== Human plasma lipids 4 hours after a borage oil meal compared with a control fat meal ==

Healthy adults took part in a blinded crossover study with two test meals. One contained borage oil, a rich source of gamma-linolenic acid (GLA, 18:3n-6), and the other a blend of common vegetable oils. Plasma drawn 4 h after each meal was extracted and its lipids were measured by reversed-phase LC-MS in positive ion mode.

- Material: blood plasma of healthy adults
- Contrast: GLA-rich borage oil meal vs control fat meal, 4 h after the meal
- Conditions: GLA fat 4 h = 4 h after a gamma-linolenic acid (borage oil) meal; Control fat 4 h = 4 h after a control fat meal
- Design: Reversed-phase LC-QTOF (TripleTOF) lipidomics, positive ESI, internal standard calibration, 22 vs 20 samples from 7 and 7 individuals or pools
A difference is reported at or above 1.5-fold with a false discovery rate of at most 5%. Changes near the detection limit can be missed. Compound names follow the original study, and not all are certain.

Of 268 compounds tested, 20 were higher and none lower in “GLA fat 4 h” than in “Control fat 4 h”.

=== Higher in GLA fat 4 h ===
- TG 54:9 — 870-fold
- TG 54:8 — 110-fold
- TG 48:6 — 77-fold
- DG 36:6 — 32-fold
- TG 60:5 — 24-fold
- TG 56:10 — 22-fold
- DG 36:5 — 20-fold
- TG 64:3 — 19-fold
- TG 58:4 — 17-fold
- TG 64:4 — 13-fold
- TG 60:6 — 11-fold
- TG 58:5 — 10-fold
- TG 62:4 — 9.6-fold
- TG 46:5 — 8.2-fold
- TG 60:4 — 7.2-fold
- TG 52:6 — 6.9-fold
- TG 48:5 — 6-fold
- TG 54:7 — 5.8-fold
- TG 56:9 — 5-fold
- LPC 18:3 — 4.5-fold

Polyunsaturated triacylglycerols dominate the increases, headed by TG 54:9, TG 54:8 and TG 48:6. DG 36:6, DG 36:5 and LPC 18:3 also rise, consistent with 18:3-rich dietary fat being absorbed and partly broken down. The 22 and 20 replicates are repeat test days from only 7 individuals.